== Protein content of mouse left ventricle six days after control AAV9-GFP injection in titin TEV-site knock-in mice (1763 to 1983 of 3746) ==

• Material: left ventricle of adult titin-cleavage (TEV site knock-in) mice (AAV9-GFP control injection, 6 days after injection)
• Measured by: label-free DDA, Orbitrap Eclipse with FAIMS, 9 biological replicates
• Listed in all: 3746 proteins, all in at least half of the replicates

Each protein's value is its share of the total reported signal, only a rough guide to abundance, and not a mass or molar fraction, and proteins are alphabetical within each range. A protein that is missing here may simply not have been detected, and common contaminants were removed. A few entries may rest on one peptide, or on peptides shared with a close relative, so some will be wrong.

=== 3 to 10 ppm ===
symbol,protein name
Aars1,"Alanine--tRNA ligase, cytoplasmic"
Aars2,"Alanine--tRNA ligase, mitochondrial"
Abcb1b,ATP-dependent translocase ABCB1
Acat2,"Acetyl-CoA acetyltransferase, cytosolic"
Acss2,Propionate--CoA ligase
Adamtsl5,ADAMTS-like 5
Adprh,ADP-ribosylhydrolase ARH1
Agpat5,1-acyl-sn-glycerol-3-phosphate acyltransferase epsilon
Aldh1a2,Retinal dehydrogenase 2
Aldh3a2,Aldehyde dehydrogenase
Alox12,Polyunsaturated fatty acid lipoxygenase ALOX12
Amacr,Alpha-methylacyl-CoA racemase
Apob,Apolipoprotein B-100
Apoc2,Apolipoprotein C-II
Aqp1,Aquaporin-1
Arf4,ADP-ribosylation factor 4
Arf5,ADP-ribosylation factor 5
Arpc5l,Actin-related protein 2/3 complex subunit 5-like protein
Asb2,Ankyrin repeat and SOCS box protein 2
Ass1,Argininosuccinate synthase
Atp6v1e1,V-type proton ATPase subunit E 1
Bag5,BAG family molecular chaperone regulator 5
Bola2,BolA-like protein 2
Bpnt1,"3'(2'),5'-bisphosphate nucleotidase 1"
C5,Complement C5
Camk1,Calcium/calmodulin-dependent protein kinase type 1
Casp6,Caspase-6
Cbx3,Cbx3 protein
Ccdc47,PAT complex subunit CCDC47
Ccdc51,Mitochondrial potassium channel
Cd200,OX-2 membrane glycoprotein
Cd38,ADP-ribosyl cyclase/cyclic ADP-ribose hydrolase 1
Cdc23,Cell division cycle protein 23 homolog
Cdc5l,Cell division cycle 5-like protein
Cep131,Centrosomal protein of 131 kDa
Chl1,Neural cell adhesion molecule L1-like protein
Ciao1,Probable cytosolic iron-sulfur protein assembly protein CIAO1
Ciapin1,Anamorsin
Cirbp,Cold-inducible RNA-binding protein
Clic1,Chloride intracellular channel protein 1
Clpx,"ATP-dependent Clp protease ATP-binding subunit clpX-like, mitochondrial"
Cmc1,COX assembly mitochondrial protein
Cmpk2,"UMP-CMP kinase 2, mitochondrial"
Commd3,COMM domain-containing protein 3
Comtd1,Catechol O-methyltransferase domain-containing protein 1
Coq4,"Ubiquinone biosynthesis protein COQ4 homolog, mitochondrial"
Coro1a,Coronin
Coro6,Coronin
Cpn2,Carboxypeptidase N subunit 2
Creg1,Protein CREG1
Csnk1a1,Casein kinase I isoform alpha
Csnk2b,Casein kinase II subunit beta
Ctps1,CTP synthase 1
Ctsa,Carboxypeptidase
Cyfip1,Cytoplasmic FMR1-interacting protein
D2hgdh,"D-2-hydroxyglutarate dehydrogenase, mitochondrial"
Dars2,"Aspartate--tRNA ligase, mitochondrial"
Dcakd,Dephospho-CoA kinase domain-containing protein
Dctn6,Dynactin subunit 6
Ddah2,Putative hydrolase DDAH2
Dnajb6,DnaJ homolog subfamily B member 6
Drg2,Developmentally-regulated GTP-binding protein 2
Edc4,Enhancer of mRNA-decapping protein 4
Eif4b,Eukaryotic translation initiation factor 4B
Emc3,ER membrane protein complex subunit 3
Emc8,ER membrane protein complex subunit 8
Emd,Emerin
Enah,Protein enabled homolog
Epb41,Protein 4.1
Ero1a,ERO1-like protein alpha
Faf2,FAS-associated factor 2
Fam98b,Protein FAM98B
Fbxo40,F-box only protein 40
Fetub,Fetuin-B
Fkbp1a,Peptidyl-prolyl cis-trans isomerase FKBP1A
Fmo1,Flavin-containing monooxygenase 1
Fut11,GDP-fucose protein O-fucosyltransferase 4
G6pc3,Glucose-6-phosphatase 3
G6pdx,Glucose-6-phosphate 1-dehydrogenase X
Gcn1,Stalled ribosome sensor GCN1
Glrx,Glutaredoxin-1
Glrx2,"Glutaredoxin-2, mitochondrial"
Gpld1,Glycosyl-phosphatidylinositol-specific phospholipase D
Gpx8,Probable glutathione peroxidase 8
Grb2,Growth factor receptor-bound protein 2
Gtpbp1,GTP-binding protein 1
Hdac2,Histone deacetylase 2
Hdhd3,Haloacid dehalogenase-like hydrolase domain-containing protein 3
Hdhd5,Haloacid dehalogenase-like hydrolase domain-containing 5
Hectd1,E3 ubiquitin-protein ligase HECTD1
Herc4,Probable E3 ubiquitin-protein ligase HERC4
Hint3,Adenosine 5'-monophosphoramidase HINT3
Hnrnpa0,Heterogeneous nuclear ribonucleoprotein A0
Hpcal1,Hippocalcin-like protein 1
Hprt1,Hypoxanthine-guanine phosphoribosyltransferase
Igfbp7,Insulin-like growth factor-binding protein 7
Irgm1,Immunity-related GTPase family M protein 1
Itga2b,Integrin alpha-IIb
Itga9,Integrin alpha-9
Itgb5,Integrin beta
Khdrbs1,"KH domain-containing, RNA-binding, signal transduction-associated protein 1"
Klc1,Kinesin light chain
Klhl40,Kelch-like protein 40
Lactb2,Endoribonuclease LACTB2
Lancl1,Glutathione S-transferase LANCL1
Lcmt1,Leucine carboxyl methyltransferase 1
Ldah,Lipid droplet-associated hydrolase
Lgals9,Galectin-9
Lipe,Hormone-sensitive lipase
Lmf2,Lipase maturation factor 2
Lsm7,U6 snRNA-associated Sm-like protein LSm7
Mapk12,Mitogen-activated protein kinase 12
Mapre3,Microtubule-associated protein RP/EB family member 3
Mat2b,Methionine adenosyltransferase 2 subunit beta
Mavs,Mitochondrial antiviral-signaling protein
Mri1,Methylthioribose-1-phosphate isomerase
Mrpl13,Large ribosomal subunit protein uL13m
Mrpl24,Large ribosomal subunit protein uL24m
Mrpl37,Large ribosomal subunit protein mL37
Mrps2,Small ribosomal subunit protein uS2m
Mrps34,Small ribosomal subunit protein mS34
Mrps35,Small ribosomal subunit protein mS35
Myg1,MYG1 exonuclease
Myo1b,Unconventional myosin-Ib
Myzap,Myocardial zonula adherens protein
Nckap1,Nck-associated protein 1
Ndrg1,Protein NDRG1
Nes,Nestin
Nhlrc2,NHL repeat-containing protein 2
Nsfl1c,NSFL1 cofactor p47
Numa1,Nuclear mitotic apparatus protein 1
Oplah,5-oxoprolinase
Osbpl1a,Oxysterol-binding protein
Osbpl8,Oxysterol-binding protein-related protein 8
Oscar,Osteoclast-associated immunoglobulin-like receptor
Oxnad1,Oxidoreductase NAD-binding domain-containing protein 1
Pabpc4,Polyadenylate-binding protein
Pabpn1,Polyadenylate-binding protein 2
Paip1,Polyadenylate-binding protein-interacting protein 1
Pcyt1a,Choline-phosphate cytidylyltransferase A
Pcyt2,Ethanolamine-phosphate cytidylyltransferase
Pdha2,"Pyruvate dehydrogenase E1 component subunit alpha, testis-specific form, mitochondrial"
Pdlim7,PDZ and LIM domain protein 7
Pfdn5,Prefoldin subunit 5
Pgrmc2,Membrane-associated progesterone receptor component 2
Phkb,Phosphorylase b kinase regulatory subunit beta
Pi4ka,Phosphatidylinositol 4-kinase alpha
Plaa,Phospholipase A-2-activating protein
Pnpla8,Calcium-independent phospholipase A2-gamma
Popdc2,Popeye domain-containing protein 2
Prkg1,cGMP-dependent protein kinase 1
Prmt1,Protein arginine N-methyltransferase 1
Prob1,Proline-rich basic protein 1
Prrc1,Protein PRRC1
Psma6,Proteasome subunit alpha type-6
Psmd6,26S proteasome non-ATPase regulatory subunit 6
Psme4,Proteasome activator complex subunit 4
Pxn,Paxillin
Pygl,"Glycogen phosphorylase, liver form"
Rab10,Ras-related protein Rab-10
Rbbp4,Histone-binding protein RBBP4
Rfk,Riboflavin kinase
Rhog,Rho-related GTP-binding protein RhoG
Rock2,Rho-associated protein kinase 2
Rpl27,Large ribosomal subunit protein eL27
Rpl35,Large ribosomal subunit protein uL29
Rpl38,Large ribosomal subunit protein eL38
Rps11,Small ribosomal subunit protein uS17
Rps23,Small ribosomal subunit protein uS12
Ruvbl1,RuvB-like 1
S100a8,Protein S100-A8
Scoc,Short coiled-coil protein
Sdsl,Serine dehydratase-like
Sec11a,Signal peptidase complex catalytic subunit SEC11
Sec23b,Protein transport protein Sec23B
Senp3,Sentrin-specific protease 3
Sephs1,"Selenide, water dikinase 1"
Septin9,Septin-9
Sf3a3,Splicing factor 3A subunit 3
Sgta,Small glutamine-rich tetratricopeptide repeat-containing protein alpha
Sh3glb2,Endophilin-B2
Slc16a1,Monocarboxylate transporter 1
Slc25a1,"Tricarboxylate transport protein, mitochondrial"
Smpd2,Sphingomyelin phosphodiesterase 2
Smpx,Small muscular protein
Smyd2,N-lysine methyltransferase SMYD2
Snrpd3,Small nuclear ribonucleoprotein Sm D3
Sntb1,Beta-1-syntrophin
Snx18,Sorting nexin
Sod3,Extracellular superoxide dismutase [Cu-Zn]
Ssr4,Signal sequence receptor subunit delta
Stk38l,Serine/threonine-protein kinase 38-like
Stt3b,Dolichyl-diphosphooligosaccharide--protein glycotransferase
Stx7,Syntaxin-7
Tamm41,"Phosphatidate cytidylyltransferase, mitochondrial"
Tcerg1,Transcription elongation regulator 1
Timm17a,Mitochondrial import inner membrane translocase subunit Tim17-A
Timm29,Mitochondrial import inner membrane translocase subunit Tim29
Timmdc1,"Complex I assembly factor TIMMDC1, mitochondrial"
Tm9sf3,Transmembrane 9 superfamily member 3
Tmed4,Transmembrane emp24 domain-containing protein 4
Tmod4,Tropomodulin-4
Tmx3,Protein disulfide-isomerase TMX3
Tnpo3,Transportin-3
Tomm22,Mitochondrial import receptor subunit TOM22 homolog
Tppp,Tubulin polymerization-promoting protein
Txnrd3,Thioredoxin reductase 3
U2af2,Splicing factor U2AF 65 kDa subunit
Ubac1,Ubiquitin-associated domain-containing protein 1
Ubxn6,UBX domain-containing protein 6
Umps,Uridine 5'-monophosphate synthase
Uqcc2,Mitochondrial nucleoid factor 1
Urod,Uroporphyrinogen decarboxylase
Vamp3,Vesicle-associated membrane protein 3
Vasp,Vasodilator-stimulated phosphoprotein
Vmn1r237,Vomeronasal type-1 receptor
Vps35l,VPS35 endosomal protein-sorting factor-like
Wfs1,Wolframin
Yars2,"Tyrosine--tRNA ligase, mitochondrial"
Yif1b,Protein YIF1B
Ykt6,Synaptobrevin homolog YKT6